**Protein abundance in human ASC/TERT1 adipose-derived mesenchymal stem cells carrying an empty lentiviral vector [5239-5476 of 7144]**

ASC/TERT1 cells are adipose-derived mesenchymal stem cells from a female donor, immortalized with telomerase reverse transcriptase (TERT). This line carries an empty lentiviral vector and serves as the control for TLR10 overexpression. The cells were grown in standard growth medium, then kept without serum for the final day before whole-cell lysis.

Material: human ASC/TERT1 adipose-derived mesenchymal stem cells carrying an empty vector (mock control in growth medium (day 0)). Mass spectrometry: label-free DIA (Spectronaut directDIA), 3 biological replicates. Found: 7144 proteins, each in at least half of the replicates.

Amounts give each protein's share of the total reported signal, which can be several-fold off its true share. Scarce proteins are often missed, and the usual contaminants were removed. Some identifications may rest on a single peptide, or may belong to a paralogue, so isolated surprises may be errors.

SPATA13 – Spermatogenesis-associated protein 13; 7.1 ppm
NELFCD – Negative elongation factor C/D; 7.1 ppm
ZC3H14 – Zinc finger CCCH domain-containing protein 14; 7.1 ppm
RICTOR – Rapamycin-insensitive companion of mTOR; 7.1 ppm
PTPN13 – Tyrosine-protein phosphatase non-receptor type 13; 7.1 ppm
RNASEH2C – Ribonuclease H2 subunit C; 7.1 ppm
TRAF3 – TNF receptor-associated factor 3; 7.1 ppm
AFF4 – AF4/FMR2 family member 4; 7.1 ppm
ATG13 – Autophagy-related protein 13; 7.1 ppm
SUGP1 – SURP and G-patch domain-containing protein 1; 7.1 ppm
VMA12 – Vacuolar ATPase assembly protein VMA12; 7.1 ppm
TVP23C/TVP23B – Golgi apparatus membrane protein TVP23 homolog C; 7.1 ppm, detected in 2 of 3
TAMM41 – Phosphatidate cytidylyltransferase, mitochondrial; 7.1 ppm
IFT81 – Intraflagellar transport protein 81 homolog; 7.1 ppm
CUEDC1 – CUE domain-containing protein 1; 7.1 ppm
KLHL4 – Kelch-like protein 4; 7.1 ppm
IFRD1 – Interferon-related developmental regulator 1; 7.1 ppm
MED14 – Mediator of RNA polymerase II transcription subunit 14; 7.1 ppm
CLCN6 – H(+)/Cl(-) exchange transporter 6; 7.1 ppm
SENP1 – Sentrin-specific protease 1; 7.1 ppm
NSUN4 – 5-cytosine rRNA methyltransferase NSUN4; 7.1 ppm
ATF7IP – Activating transcription factor 7-interacting protein 1; 7.1 ppm
MIER1 – Mesoderm induction early response protein 1; 7.1 ppm
SFXN2 – Sideroflexin-2; 7 ppm
RTKN – Rhotekin; 7 ppm
EBF2 – Transcription factor COE2; 7 ppm
ABCA5 – Cholesterol transporter ABCA5; 7 ppm
SBF1 – Myotubularin-related protein 5; 7 ppm
GSTCD – Glutathione S-transferase C-terminal domain-containing protein; 7 ppm
NEB – Nebulin; 7 ppm
CLEC2B – C-type lectin domain family 2 member B; 7 ppm
AKAP11 – A-kinase anchor protein 11; 7 ppm
AP1S1 – AP-1 complex subunit sigma-1A; 7 ppm
ATP13A3 – Polyamine-transporting ATPase 13A3; 7 ppm
PPP1R3G – Protein phosphatase 1 regulatory subunit 3G; 7 ppm
PCDHGC3 – Protocadherin gamma-C3; 7 ppm
CRLF3 – Cytokine receptor-like factor 3; 7 ppm
ALG9 – Alpha-1,2-mannosyltransferase ALG9; 7 ppm
UTP25 – U3 small nucleolar RNA-associated protein 25 homolog; 7 ppm
GIPC2 – PDZ domain-containing protein GIPC2; 7 ppm
FER – Tyrosine-protein kinase Fer; 7 ppm
SIAE – Sialate O-acetylesterase; 7 ppm
RGP1 – RAB6A-GEF complex partner protein 2; 7 ppm
PANX1 – Pannexin-1; 7 ppm
ALG11 – GDP-Man:Man(3)GlcNAc(2)-PP-Dol alpha-1,2-mannosyltransferase; 7 ppm
BCL7A/BCL7B – B-cell CLL/lymphoma 7 protein family member A; 7 ppm
PEX10 – Peroxisome biogenesis factor 10; 7 ppm
HLA-H – Putative HLA class I histocompatibility antigen, alpha chain H; 7 ppm
MDC1 – Mediator of DNA damage checkpoint protein 1; 7 ppm
NFIA – Nuclear factor 1 A-type; 7 ppm
PDCD1LG2 – Programmed cell death 1 ligand 2; 7 ppm
MBD1 – Methyl-CpG-binding domain protein 1; 7 ppm
EXTL2 – Exostosin-like 2; 6.9 ppm
MARK2 – Serine/threonine-protein kinase MARK2; 6.9 ppm
ITGA11 – Integrin alpha-11; 6.9 ppm
HIRA – Protein HIRA; 6.9 ppm
NFXL1 – NF-X1-type zinc finger protein NFXL1; 6.9 ppm
CENPB – Major centromere autoantigen B; 6.9 ppm
PLCXD3 – PI-PLC X domain-containing protein 3; 6.9 ppm
MRPS30 – Large ribosomal subunit protein mL65; 6.9 ppm
RMC1 – Regulator of MON1-CCZ1 complex; 6.9 ppm
KRT7 – Keratin, type II cytoskeletal 7; 6.9 ppm, detected in 2 of 3
WASF3 – Actin-binding protein WASF3; 6.9 ppm
FBXL18 – F-box/LRR-repeat protein 18; 6.9 ppm
YTHDF2 – YTH domain-containing family protein 2; 6.9 ppm
WDR24 – GATOR2 complex protein WDR24; 6.9 ppm
WARS2 – Tryptophan--tRNA ligase, mitochondrial; 6.9 ppm
EXOC6 – Exocyst complex component 6; 6.9 ppm
ARHGEF11 – Rho guanine nucleotide exchange factor 11; 6.9 ppm
LARP4 – La-related protein 4; 6.9 ppm
TFAM – Transcription factor A, mitochondrial; 6.9 ppm
IRAK3 – Interleukin-1 receptor-associated kinase 3; 6.9 ppm
PTPRM – Receptor-type tyrosine-protein phosphatase mu; 6.9 ppm
BRI3 – Membrane protein BRI3; 6.9 ppm
BTN3A3 – Butyrophilin subfamily 3 member A3; 6.9 ppm
EFEMP2 – EGF-containing fibulin-like extracellular matrix protein 2; 6.9 ppm
CCDC91 – Coiled-coil domain-containing protein 91; 6.9 ppm
AMOTL2 – Angiomotin-like protein 2; 6.9 ppm
ZC3H11A – Zinc finger CCCH domain-containing protein 11A; 6.8 ppm
CEP41 – Centrosomal protein of 41 kDa; 6.8 ppm
FZD10 – Frizzled-10; 6.8 ppm, detected in 2 of 3
FAM174A – Membrane protein FAM174A; 6.8 ppm
MEF2D – Myocyte-specific enhancer factor 2D; 6.8 ppm
DAXX – Death domain-associated protein 6; 6.8 ppm
SNX30 – Sorting nexin-30; 6.8 ppm
CLCN3 – H(+)/Cl(-) exchange transporter 3; 6.8 ppm
FAM180A – Protein FAM180A; 6.8 ppm
MTPAP – Poly(A) RNA polymerase, mitochondrial; 6.8 ppm
DHX35 – Probable ATP-dependent RNA helicase DHX35; 6.8 ppm
SYNRG – Synergin gamma; 6.8 ppm
NRP2 – Neuropilin-2; 6.8 ppm
DHRSX – Polyprenol dehydrogenase; 6.8 ppm, detected in 2 of 3
ORC4 – Origin recognition complex subunit 4; 6.8 ppm
NDUFAF5 – Arginine-hydroxylase NDUFAF5, mitochondrial; 6.8 ppm
MRPL52 – Large ribosomal subunit protein mL52; 6.8 ppm
PRUNE1 – Exopolyphosphatase PRUNE1; 6.8 ppm
FASTKD5 – FAST kinase domain-containing protein 5, mitochondrial; 6.8 ppm
DNAJC21 – DnaJ homolog subfamily C member 21; 6.8 ppm
ATG4A – Cysteine protease ATG4A; 6.8 ppm
ARHGAP26 – Rho GTPase-activating protein 26; 6.8 ppm
KCNH6 – Voltage-gated inwardly rectifying potassium channel KCNH6; 6.8 ppm, detected in 2 of 3
NLRX1 – NLR family member X1; 6.8 ppm
PTDSS1 – Phosphatidylserine synthase 1; 6.8 ppm
CCP110 – Centriolar coiled-coil protein of 110 kDa; 6.7 ppm
STEEP1 – STING ER exit protein; 6.7 ppm
CGN – Cingulin; 6.7 ppm
MRM3 – rRNA methyltransferase 3, mitochondrial; 6.7 ppm
SYNC – Syncoilin; 6.7 ppm
UHRF2 – E3 ubiquitin-protein ligase UHRF2; 6.7 ppm
VRK2 – Serine/threonine-protein kinase VRK2; 6.7 ppm
RALBP1 – RalA-binding protein 1; 6.7 ppm
CCNK – Cyclin-K; 6.7 ppm, detected in 2 of 3
SNUPN – Snurportin-1; 6.7 ppm
SPATS2 – Spermatogenesis-associated serine-rich protein 2; 6.7 ppm
UQCC3 – Ubiquinol-cytochrome-c reductase complex assembly factor 3; 6.7 ppm
MUC19 – Mucin-19; 6.7 ppm
WNT5A – Protein Wnt-5a; 6.7 ppm
LMBRD2 – G-protein coupled receptor-associated protein LMBRD2; 6.7 ppm
MSTO1 – Protein misato homolog 1; 6.7 ppm
FZD6 – Frizzled-6; 6.7 ppm
RASSF8 – Ras association domain-containing protein 8; 6.7 ppm
GPT – Alanine aminotransferase 1; 6.7 ppm
GCHFR – GTP cyclohydrolase 1 feedback regulatory protein; 6.7 ppm
SESN3 – Sestrin-3; 6.7 ppm
HSPB7 – Heat shock protein beta-7; 6.7 ppm
NEK3 – Serine/threonine-protein kinase Nek3; 6.7 ppm
RB1CC1 – RB1-inducible coiled-coil protein 1; 6.7 ppm
ADAMTS2 – A disintegrin and metalloproteinase with thrombospondin motifs 2; 6.7 ppm
HDAC1 – Histone deacetylase 1; 6.7 ppm
SEMA3A – Semaphorin-3A; 6.7 ppm, detected in 2 of 3
DCP1B – mRNA-decapping enzyme 1B; 6.7 ppm
ETFDH – Electron transfer flavoprotein-ubiquinone oxidoreductase, mitochondrial; 6.7 ppm
SPTBN5 – Spectrin beta chain, non-erythrocytic 5; 6.6 ppm, detected in 2 of 3
NFAT5 – Nuclear factor of activated T-cells 5; 6.6 ppm
PRKAB2 – 5'-AMP-activated protein kinase subunit beta-2; 6.6 ppm
TTI1 – TELO2-interacting protein 1 homolog; 6.6 ppm
DPF3 – Zinc finger protein DPF3; 6.6 ppm
MKLN1 – Muskelin; 6.6 ppm
ALKBH4 – Alpha-ketoglutarate-dependent dioxygenase alkB homolog 4; 6.6 ppm
CTU1 – Cytoplasmic tRNA 2-thiolation protein 1; 6.6 ppm
TEX2 – Testis-expressed protein 2; 6.6 ppm
KCNT1 – Potassium channel subfamily T member 1; 6.6 ppm
AGAP1 – Arf-GAP with GTPase, ANK repeat and PH domain-containing protein 1; 6.6 ppm
PGPEP1 – Pyroglutamyl-peptidase 1; 6.6 ppm
EXD2 – Exonuclease 3'-5' domain-containing protein 2; 6.6 ppm
CCDC51 – Mitochondrial potassium channel; 6.6 ppm
PABIR1 – PPP2R1A-PPP2R2A-interacting phosphatase regulator 1; 6.6 ppm
NSMCE1 – Non-structural maintenance of chromosomes element 1 homolog; 6.6 ppm
DHX37 – Probable ATP-dependent RNA helicase DHX37; 6.6 ppm
UPP1 – Uridine phosphorylase 1; 6.6 ppm
DICER1 – Endoribonuclease Dicer; 6.6 ppm
ABHD17B – Alpha/beta hydrolase domain-containing protein 17B; 6.6 ppm
MRTFA – Myocardin-related transcription factor A; 6.6 ppm
DACH2 – Dachshund homolog 2; 6.6 ppm, detected in 2 of 3
TSPYL6 – Testis-specific Y-encoded-like protein 6; 6.6 ppm, detected in 2 of 3
POLR3B – DNA-directed RNA polymerase III subunit RPC2; 6.6 ppm
LRIF1 – Ligand-dependent nuclear receptor-interacting factor 1; 6.6 ppm
MTIF3 – Translation initiation factor IF-3, mitochondrial; 6.6 ppm
SLFN11 – Schlafen family member 11; 6.6 ppm
EIF5A2 – Eukaryotic translation initiation factor 5A-2; 6.5 ppm
YRDC – Threonylcarbamoyl-AMP synthase; 6.5 ppm
MAPK12 – Mitogen-activated protein kinase 12; 6.5 ppm
FAM3A – Protein FAM3A; 6.5 ppm
TEPSIN – AP-4 complex accessory subunit Tepsin; 6.5 ppm
CCNT1 – Cyclin-T1; 6.5 ppm
REL – Proto-oncogene c-Rel; 6.5 ppm
JMJD6 – Bifunctional arginine demethylase and lysyl-hydroxylase JMJD6; 6.5 ppm
RHBDF2 – Inactive rhomboid protein 2; 6.5 ppm
FYN – Tyrosine-protein kinase Fyn; 6.5 ppm
CD99L2 – CD99 antigen-like protein 2; 6.5 ppm
HEATR5A – HEAT repeat-containing protein 5A; 6.5 ppm
GXYLT1 – Glucoside xylosyltransferase 1; 6.5 ppm
POLD3 – DNA polymerase delta subunit 3; 6.5 ppm
ANAPC4 – Anaphase-promoting complex subunit 4; 6.5 ppm
BPTF – Nucleosome-remodeling factor subunit BPTF; 6.5 ppm
CISD3 – CDGSH iron-sulfur domain-containing protein 3, mitochondrial; 6.5 ppm
MRPL51 – Large ribosomal subunit protein mL51; 6.5 ppm
DCAF6 – DDB1- and CUL4-associated factor 6; 6.5 ppm
WDR37 – WD repeat-containing protein 37; 6.5 ppm
DLGAP4 – Disks large-associated protein 4; 6.5 ppm
RBM15B – Putative RNA-binding protein 15B; 6.5 ppm
BTAF1 – TATA-binding protein-associated factor 172; 6.5 ppm
KIF7 – Kinesin-like protein KIF7; 6.4 ppm
NSUN5 – 28S rRNA (cytosine-C(5))-methyltransferase; 6.4 ppm
IFT172 – Intraflagellar transport protein 172 homolog; 6.4 ppm
MSRA – Mitochondrial peptide methionine sulfoxide reductase; 6.4 ppm
IMPA2 – Inositol monophosphatase 2; 6.4 ppm
CEMIP2 – Cell surface hyaluronidase CEMIP2; 6.4 ppm
ZFYVE21 – Zinc finger FYVE domain-containing protein 21; 6.4 ppm
HDHD3 – Haloacid dehalogenase-like hydrolase domain-containing protein 3; 6.4 ppm
CAMSAP1 – Calmodulin-regulated spectrin-associated protein 1; 6.4 ppm
ERCC6L – DNA excision repair protein ERCC-6-like; 6.4 ppm
KDM5A – Lysine-specific demethylase 5A; 6.4 ppm, detected in 2 of 3
LRWD1 – Leucine-rich repeat and WD repeat-containing protein 1; 6.4 ppm
WDR7 – WD repeat-containing protein 7; 6.4 ppm
SLC25A15 – Mitochondrial ornithine transporter 1; 6.4 ppm
PAMR1 – Inactive serine protease PAMR1; 6.4 ppm
TRRAP – Transformation/transcription domain-associated protein; 6.4 ppm
CLN5 – Bis(monoacylglycero)phosphate synthase CLN5; 6.4 ppm
RTF2 – Replication termination factor 2; 6.4 ppm
CAVIN2 – Caveolae-associated protein 2; 6.4 ppm
PSD3 – PH and SEC7 domain-containing protein 3; 6.4 ppm
RNF40 – E3 ubiquitin-protein ligase BRE1B; 6.4 ppm
CEP290 – Centrosomal protein of 290 kDa; 6.4 ppm, detected in 2 of 3
PHKA2 – Phosphorylase b kinase regulatory subunit alpha, liver isoform; 6.4 ppm
MRPS24 – Small ribosomal subunit protein uS3m; 6.4 ppm, detected in 2 of 3
MAP3K5 – Mitogen-activated protein kinase kinase kinase 5; 6.4 ppm
TSPYL1 – Testis-specific Y-encoded-like protein 1; 6.4 ppm
PEX6 – Peroxisomal ATPase PEX6; 6.4 ppm
BRD2 – Bromodomain-containing protein 2; 6.4 ppm
SNCA – Alpha-synuclein; 6.4 ppm
SH2B1 – SH2B adapter protein 1; 6.4 ppm
RIPOR2 – Rho family-interacting cell polarization regulator 2; 6.4 ppm
BCR – Breakpoint cluster region protein; 6.4 ppm
FLAD1 – FAD synthase; 6.4 ppm
PPP2CA – Serine/threonine-protein phosphatase 2A catalytic subunit alpha isoform; 6.3 ppm
ITFG2 – KICSTOR complex protein ITFG2; 6.3 ppm
DCAF11 – DDB1- and CUL4-associated factor 11; 6.3 ppm
SARDH – Sarcosine dehydrogenase, mitochondrial; 6.3 ppm
HTRA1 – Serine protease HTRA1; 6.3 ppm
SRPK1 – SRSF protein kinase 1; 6.3 ppm
SAMD4B – Protein Smaug homolog 2; 6.3 ppm
RIOK1 – Serine/threonine-protein kinase RIO1; 6.3 ppm
PPAN – Suppressor of SWI4 1 homolog; 6.3 ppm
TCF3 – Transcription factor E2-alpha; 6.3 ppm
CFAP44 – Cilia- and flagella-associated protein 44; 6.3 ppm
IQSEC1 – IQ motif and SEC7 domain-containing protein 1; 6.3 ppm
MTHFSD – Methenyltetrahydrofolate synthase domain-containing protein; 6.3 ppm
PARS2 – Probable proline--tRNA ligase, mitochondrial; 6.3 ppm
CINP – Cyclin-dependent kinase 2-interacting protein; 6.3 ppm
HMCES – Abasic site processing protein HMCES; 6.3 ppm
POLR1B – DNA-directed RNA polymerase I subunit RPA2; 6.3 ppm
TTLL6 – Tubulin polyglutamylase TTLL6; 6.3 ppm, detected in 2 of 3
HMG20A – High mobility group protein 20A; 6.3 ppm
AOX1 – Aldehyde oxidase; 6.3 ppm
ZNF687 – Zinc finger protein 687; 6.3 ppm
PHLDA3 – Pleckstrin homology-like domain family A member 3; 6.3 ppm
CHUK – Inhibitor of nuclear factor kappa-B kinase subunit alpha; 6.3 ppm